Tspyl2 Testis-specific Y-encoded-like protein 2 in Mus musculus [Q7TQI8]

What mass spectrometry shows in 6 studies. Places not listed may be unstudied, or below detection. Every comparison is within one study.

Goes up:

- activated vs naive [primary B cells from mouse lymph nodes]: quantified only in Activated control (n=3)
- zygotene vs leptotene spermatocytes [sorted male germ cells from mouse testis]: 1.5-fold (n=3)

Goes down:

- Compound 27 Elovl1 inhibitor (5 days) vs vehicle [cytoplasmic fraction of bone marrow cells from INR leukemic mice co-cultured with bone marrow endothelial cells]: 1.5-fold (n=3)
- 200 nM halofuginone (5 h) vs untreated, in eIF2α A/A cells [mouse embryonic fibroblasts with non-phosphorylatable eIF2α (S51A, A/A)]: 1.8-fold (n=2)

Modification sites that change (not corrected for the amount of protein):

- S504 phosphorylation (Q7TQI8): 450 mOsm/l medium vs 350 mOsm/l control, both at 37 °C [quiescent primary lung fibroblasts from mice, grown to confluence in culture]: 1.9-fold lower (n=2)
- S504 phosphorylation (Q7TQI8): 32 °C vs 37 °C, both in 350 mOsm/l medium [quiescent primary lung fibroblasts from mice, grown to confluence in culture]: 1.5-fold lower (n=2)
- S648 phosphorylation (Q7TQI8): JAK2 V617F vs wild-type JAK2, both untreated [mouse Ba/F3 pro-B cells expressing JAK2]: quantified only in V617F untreated (n=4)
- S652 and/or S655 phosphorylation (Q7TQI8): JAK2 V617F vs wild-type JAK2, both untreated [mouse Ba/F3 pro-B cells expressing JAK2]: 6.8-fold higher (n=4)